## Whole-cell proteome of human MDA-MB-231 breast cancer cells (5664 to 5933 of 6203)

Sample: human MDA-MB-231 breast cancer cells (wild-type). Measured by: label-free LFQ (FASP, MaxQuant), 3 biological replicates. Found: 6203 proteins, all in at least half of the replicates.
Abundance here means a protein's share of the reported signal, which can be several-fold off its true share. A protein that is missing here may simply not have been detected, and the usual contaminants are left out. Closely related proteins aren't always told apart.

gene	description	amount (ppm)
CLIC2	Chloride intracellular channel protein 2	1.8
EXTL2	Exostosin-like 2	1.8
RPP21	Ribonuclease P protein subunit p21	1.8
CDH11	Cadherin-11	1.8
LRIG2	Leucine-rich repeats and immunoglobulin-like domains protein 2	1.8
SETSIP	Protein SETSIP	1.8
MEF2D	Myocyte-specific enhancer factor 2D	1.8
UBP1	Upstream-binding protein 1	1.8
MBP	Myelin basic protein	1.8
NDOR1	NADPH-dependent diflavin oxidoreductase 1	1.8
KALRN	Kalirin	1.8
C2orf76	UPF0538 protein C2orf76	1.8
MARCHF7	E3 ubiquitin-protein ligase MARCHF7	1.8
CASP7	Caspase-7	1.8
MCL1	Induced myeloid leukemia cell differentiation protein Mcl-1	1.8
EBI3	Interleukin-27 subunit beta	1.8
LYZ	Lysozyme C	1.8
DPY19L1	Protein C-mannosyl-transferase DPY19L1	1.8
TAF4	Transcription initiation factor TFIID subunit 4	1.8
NDUFAF1	Complex I intermediate-associated protein 30, mitochondrial	1.8
ALG12	Dol-P-Man:Man(7)GlcNAc(2)-PP-Dol alpha-1,6-mannosyltransferase	1.8
LIG4	DNA ligase 4	1.8
WDR35	WD repeat-containing protein 35	1.8
ABHD4	(Lyso)-N-acylphosphatidylethanolamine lipase	1.8
ENOSF1	Mitochondrial enolase superfamily member 1	1.8
EPHX4	Epoxide hydrolase 4	1.8
MAU2	MAU2 chromatid cohesion factor homolog	1.8
NRF1	Nuclear respiratory factor 1	1.8
SLC20A2	Sodium-dependent phosphate transporter 2	1.8
FBRS	Probable fibrosin-1	1.8
FAM111A	Serine protease FAM111A	1.8
KATNAL1/KATNA1	Katanin p60 ATPase-containing subunit A-like 1	1.7
MED8	Mediator of RNA polymerase II transcription subunit 8	1.7
TOP3B	DNA topoisomerase 3-beta-1	1.7
SLC25A51/SLC25A52	Mitochondrial nicotinamide adenine dinucleotide transporter SLC25A51	1.7
AMBRA1	Activating molecule in BECN1-regulated autophagy protein 1	1.7
CIAO3	Cytosolic iron-sulfur assembly component 3	1.7
CDC6	Cell division control protein 6 homolog	1.7
PYGO2	Pygopus homolog 2	1.7
POLR2M	DNA-directed RNA polymerase II subunit GRINL1A, isoforms 4/5	1.7
CCND3	G1/S-specific cyclin-D3	1.7
PSMC3IP	Homologous-pairing protein 2 homolog	1.7
SERPINB2	Plasminogen activator inhibitor 2	1.7
ARHGAP27	Rho GTPase-activating protein 27	1.7
TINAGL1	Tubulointerstitial nephritis antigen-like	1.7
GM2A	Ganglioside GM2 activator	1.7
MFSD8	Major facilitator superfamily domain-containing protein 8	1.7
ERN1	Serine/threonine-protein kinase/endoribonuclease IRE1	1.7
STAT5A	Signal transducer and activator of transcription 5A	1.7
IL6	Interleukin-6	1.7
YJU2	Splicing factor YJU2	1.7
CACUL1	CDK2-associated and cullin domain-containing protein 1	1.7
GGA2	ADP-ribosylation factor-binding protein GGA2	1.7
FBXL8	F-box/LRR-repeat protein 8	1.7
MAP2K7	Dual specificity mitogen-activated protein kinase kinase 7	1.7
GTF2E1	General transcription factor IIE subunit 1	1.7
RAD9A	Cell cycle checkpoint control protein RAD9A	1.7
CBLL1	E3 ubiquitin-protein ligase Hakai	1.7
HDAC8	Histone deacetylase 8	1.7
B3GALT6	Beta-1,3-galactosyltransferase 6	1.7
C6orf132	Uncharacterized protein C6orf132	1.7
RAMAC	RNA guanine-N7 methyltransferase activating subunit	1.7
COMMD3	COMM domain-containing protein 3	1.7
DHRS11	Dehydrogenase/reductase SDR family member 11	1.7
TMEM222	Transmembrane protein 222	1.7
OIP5	Protein Mis18-beta	1.7
SMC5	Structural maintenance of chromosomes protein 5	1.7
CFB	Complement factor B	1.7
PGS1	CDP-diacylglycerol--glycerol-3-phosphate 3-phosphatidyltransferase, mitochondrial	1.7
SSH1	Protein phosphatase Slingshot homolog 1	1.7
ERCC6	DNA excision repair protein ERCC-6	1.6
PTOV1	Prostate tumor-overexpressed gene 1 protein	1.6
PPP2R5A	Serine/threonine-protein phosphatase 2A 56 kDa regulatory subunit alpha isoform	1.6
TRIAP1	TP53-regulated inhibitor of apoptosis 1	1.6
RFWD3	E3 ubiquitin-protein ligase RFWD3	1.6
SLC31A1	High affinity copper uptake protein 1	1.6
RABGAP1L	Rab GTPase-activating protein 1-like	1.6
SPIRE1	Protein spire homolog 1	1.6
PTS	6-pyruvoyl tetrahydrobiopterin synthase	1.6
BSCL2	Seipin	1.6
LENG1	Leukocyte receptor cluster member 1	1.6
BBS2	BBSome complex member BBS2	1.6
OCLN	Occludin	1.6
ZMIZ2	Zinc finger MIZ domain-containing protein 2	1.6
EEF2K	Eukaryotic elongation factor 2 kinase	1.6
MED22	Mediator of RNA polymerase II transcription subunit 22	1.6
CASP2	Caspase-2	1.6
RNF34	E3 ubiquitin-protein ligase RNF34	1.6
ESCO2	N-acetyltransferase ESCO2	1.6
GSPT2	Eukaryotic peptide chain release factor GTP-binding subunit ERF3B	1.6
FGFR1	Fibroblast growth factor receptor 1	1.6
ARHGAP21	Rho GTPase-activating protein 21	1.6
SETX	Probable helicase senataxin	1.6
INTS10	Integrator complex subunit 10	1.6
CUTC	Copper homeostasis protein cutC homolog	1.6
PCCA	Propionyl-CoA carboxylase alpha chain, mitochondrial	1.6
ESRRB/ESRRA	Steroid hormone receptor ERR2	1.6
TOR2A	Torsin-2A	1.6
EIF4EBP2	Eukaryotic translation initiation factor 4E-binding protein 2	1.6
TBP	TATA-box-binding protein	1.6
DIS3L	DIS3-like exonuclease 1	1.6
TCHP	Trichoplein keratin filament-binding protein	1.6
SELENOH	Selenoprotein H	1.6
DXO	Decapping and exoribonuclease protein	1.6
RPP14	Ribonuclease P protein subunit p14	1.6
USF2	Upstream stimulatory factor 2	1.6
FBXL2	F-box/LRR-repeat protein 2	1.6
COL4A1	Collagen alpha-1(IV) chain	1.6
NKIRAS1	NF-kappa-B inhibitor-interacting Ras-like protein 1	1.6
SIAE	Sialate O-acetylesterase	1.6
FERMT3	Fermitin family homolog 3	1.6
PLXNA3	Plexin-A3	1.6
RPL26L1	Ribosomal protein uL24-like	1.6
PJA2	E3 ubiquitin-protein ligase Praja-2	1.6
SFXN2	Sideroflexin-2	1.6
PDLIM2	PDZ and LIM domain protein 2	1.5
BBX	HMG box transcription factor BBX	1.5
SULT1A3	Sulfotransferase	1.5
SP3	Transcription factor Sp3	1.5
BMPR1A	Bone morphogenetic protein receptor type-1A	1.5
NRBP2	Nuclear receptor-binding protein 2	1.5
HOMER3	Homer protein homolog 3	1.5
DGKZ	Diacylglycerol kinase zeta	1.5
C1orf52	UPF0690 protein C1orf52	1.5
MORC2	ATPase MORC2	1.5
TSKU	Tsukushi	1.5
ATPAF2	ATP synthase mitochondrial F1 complex assembly factor 2	1.5
RCHY1	RING finger and CHY zinc finger domain-containing protein 1	1.5
CEP76	Centrosomal protein of 76 kDa	1.5
GMNN	Geminin	1.5
ARAP3	Arf-GAP with Rho-GAP domain, ANK repeat and PH domain-containing protein 3	1.5
NAF1	H/ACA ribonucleoprotein complex non-core subunit NAF1	1.5
SEMA4D	Semaphorin-4D	1.5
MTMR9	Myotubularin-related protein 9	1.5
PRKAG2	5'-AMP-activated protein kinase subunit gamma-2	1.5
F2R	Proteinase-activated receptor 1	1.5
GALT	Galactose-1-phosphate uridylyltransferase	1.5
ZDHHC3	Palmitoyltransferase ZDHHC3	1.5
LTBP4	Latent-transforming growth factor beta-binding protein 4	1.5
PSRC1	Proline/serine-rich coiled-coil protein 1	1.5
MTMR2	Phosphatidylinositol-3,5-bisphosphate 3-phosphatase MTMR2	1.5
ARID4B	AT-rich interactive domain-containing protein 4B	1.5
CHML	Rab proteins geranylgeranyltransferase component A 2	1.5
GMEB1	Glucocorticoid modulatory element-binding protein 1	1.5
FBLIM1	Filamin-binding LIM protein 1	1.5
RNF7	RING-box protein 2	1.5
ACVR2A	Activin receptor type-2A	1.5
AGFG2	Arf-GAP domain and FG repeat-containing protein 2	1.5
PIPSL	Putative PIP5K1A and PSMD4-like protein	1.5
KLHDC10	Kelch domain-containing protein 10	1.5
MACO1	Macoilin	1.5
UGGT2	UDP-glucose:glycoprotein glucosyltransferase 2	1.5
ZNF148	Zinc finger protein 148	1.5
ZMYND11	Zinc finger MYND domain-containing protein 11	1.5
MIGA1	Mitoguardin 1	1.5
GLIPR2	Golgi-associated plant pathogenesis-related protein 1	1.5
USP1	Ubiquitin carboxyl-terminal hydrolase 1	1.4
FBP1	Fructose-1,6-bisphosphatase 1	1.4
ABCA1	Phospholipid-transporting ATPase ABCA1	1.4
IGF2	Insulin-like growth factor 2	1.4
FNIP1	Folliculin-interacting protein 1	1.4
PDCD2	Programmed cell death protein 2	1.4
AKAP10	A-kinase anchor protein 10, mitochondrial	1.4
AMY2B/AMY2A	Alpha-amylase 2B	1.4
EEFSEC	Selenocysteine-specific elongation factor	1.4
TPD52L1	Tumor protein D53	1.4
ORC1	Origin recognition complex subunit 1	1.4
COL6A2	Collagen alpha-2(VI) chain	1.4
CYB561	Transmembrane ascorbate-dependent reductase CYB561	1.4
ZNHIT6	Box C/D snoRNA protein 1	1.4
GPATCH11	G patch domain-containing protein 11	1.4
ACAD11	Acyl-CoA dehydrogenase family member 11	1.4
BRD7	Bromodomain-containing protein 7	1.4
PLD6	Mitochondrial cardiolipin hydrolase	1.4
PMS1	PMS1 protein homolog 1	1.4
TAF9B/TAF9	Transcription initiation factor TFIID subunit 9B	1.4
ARL6	ADP-ribosylation factor-like protein 6	1.4
EREG	Proepiregulin	1.4
RPP25	Ribonuclease P protein subunit p25	1.4
GALNT4	Polypeptide N-acetylgalactosaminyltransferase 4	1.4
PRXL2C	Peroxiredoxin-like 2C	1.4
PRKAR1B	cAMP-dependent protein kinase type I-beta regulatory subunit	1.4
MAPK8	Mitogen-activated protein kinase 8	1.4
ZNG1A/ZNG1C/ZNG1B	Zinc-regulated GTPase metalloprotein activator 1A	1.4
CRCP	DNA-directed RNA polymerase III subunit RPC9	1.4
GSTCD	Glutathione S-transferase C-terminal domain-containing protein	1.4
RNF220	E3 ubiquitin-protein ligase RNF220	1.4
LGALS9	Galectin-9	1.4
HDAC4	Histone deacetylase 4	1.4
UBE3B	Ubiquitin-protein ligase E3B	1.4
TMCO6	Transmembrane and coiled-coil domain-containing protein 6	1.4
SHB	SH2 domain-containing adapter protein B	1.4
L1RE1	LINE-1 retrotransposable element ORF1 protein	1.4
RNF2	E3 ubiquitin-protein ligase RING2	1.4
ZDHHC17	Palmitoyltransferase ZDHHC17	1.4
NBEAL2	Neurobeachin-like protein 2	1.3
C1orf50	Uncharacterized protein C1orf50	1.3
GTF2H5	General transcription factor IIH subunit 5	1.3
LYSMD2	LysM and putative peptidoglycan-binding domain-containing protein 2	1.3
AREG	Amphiregulin	1.3
PAFAH2	Platelet-activating factor acetylhydrolase 2, cytoplasmic	1.3
RAB24	Ras-related protein Rab-24	1.3
SEC11C	Signal peptidase complex catalytic subunit SEC11C	1.3
CDC42SE2	CDC42 small effector protein 2	1.3
SPHK2	Sphingosine kinase 2	1.3
ZBTB21	Zinc finger and BTB domain-containing protein 21	1.3
FARP1	FERM, ARHGEF and pleckstrin domain-containing protein 1	1.3
TGFB1	Transforming growth factor beta-1 proprotein	1.3
PACS2	Phosphofurin acidic cluster sorting protein 2	1.3
DDX59	Probable ATP-dependent RNA helicase DDX59	1.3
USE1	Vesicle transport protein USE1	1.3
GRAMD1A	Protein Aster-A	1.3
NOL12	Nucleolar protein 12	1.3
GGNBP2	Gametogenetin-binding protein 2	1.3
TGFBR3	Transforming growth factor beta receptor type 3	1.3
MAFG/MAFK	Transcription factor MafG	1.3
MTMR3	Phosphatidylinositol-3,5-bisphosphate 3-phosphatase MTMR3	1.3
DCAF5	DDB1- and CUL4-associated factor 5	1.3
DSN1	Kinetochore-associated protein DSN1 homolog	1.3
TEC	Tyrosine-protein kinase Tec	1.3
KCTD20	BTB/POZ domain-containing protein KCTD20	1.3
DSG2	Desmoglein-2	1.3
HMMR	Hyaluronan mediated motility receptor	1.3
ARMCX1	Armadillo repeat-containing X-linked protein 1	1.3
AP4E1	AP-4 complex subunit epsilon-1	1.3
FAM89B	Leucine repeat adapter protein 25	1.3
CCDC85C	Coiled-coil domain-containing protein 85C	1.3
PEX10	Peroxisome biogenesis factor 10	1.3
MST1R	Macrophage-stimulating protein receptor	1.3
PGM2L1	Glucose 1,6-bisphosphate synthase	1.3
CDK5RAP2	CDK5 regulatory subunit-associated protein 2	1.3
PPIC	Peptidyl-prolyl cis-trans isomerase C	1.3
CTDSPL/CTDSP1	CTD small phosphatase-like protein	1.3
RUSF1	RUS family member 1	1.3
RIOK2	Serine/threonine-protein kinase RIO2	1.3
B4GALT3	Beta-1,4-galactosyltransferase 3	1.3
NECAP1	Adaptin ear-binding coat-associated protein 1	1.3
MT1E	Metallothionein-1E	1.3
THAP12	52 kDa repressor of the inhibitor of the protein kinase	1.3
RHOT1	Mitochondrial Rho GTPase 1	1.3
COX19	Cytochrome c oxidase assembly protein COX19	1.3
LDAH	Lipid droplet-associated hydrolase	1.3
CEP170B	Centrosomal protein of 170 kDa protein B	1.3
SELENOT	Thioredoxin reductase-like selenoprotein T	1.3
ZFC3H1	Zinc finger C3H1 domain-containing protein	1.3
AGA	N(4)-(beta-N-acetylglucosaminyl)-L-asparaginase	1.2
TRMT10A	tRNA methyltransferase 10 homolog A	1.2
NSMCE1	Non-structural maintenance of chromosomes element 1 homolog	1.2
NFRKB	Nuclear factor related to kappa-B-binding protein	1.2
SYNRG	Synergin gamma	1.2
MTG1	Mitochondrial ribosome-associated GTPase 1	1.2
TROAP	Tastin	1.2
WDR73	Integrator complex assembly factor WDR73	1.2
ZNF574	Zinc finger protein 574	1.2
CRELD2	Protein disulfide isomerase CRELD2	1.2
DUSP10	Dual specificity protein phosphatase 10	1.2
GAS2L1	GAS2-like protein 1	1.2
SH3PXD2B/SH3PXD2A	SH3 and PX domain-containing protein 2B	1.2
NDUFAF8	NADH dehydrogenase [ubiquinone] 1 alpha subcomplex assembly factor 8	1.2
ECHDC3	Enoyl-CoA hydratase domain-containing protein 3, mitochondrial	1.2
DHX57	Putative ATP-dependent RNA helicase DHX57	1.2
AURKAIP1	Small ribosomal subunit protein mS38	1.2
PTEN	Phosphatidylinositol 3,4,5-trisphosphate 3-phosphatase and dual-specificity protein phosphatase PTEN	1.2
ZNF384	Zinc finger protein 384	1.2
GTPBP2	GTP-binding protein 2	1.2
METTL9	Protein-L-histidine N-pros-methyltransferase	1.2
BRPF3	Bromodomain and PHD finger-containing protein 3	1.2
SS18	Protein SSXT	1.2
OFD1	Centriole and centriolar satellite protein OFD1	1.2
NEXN	Nexilin	1.2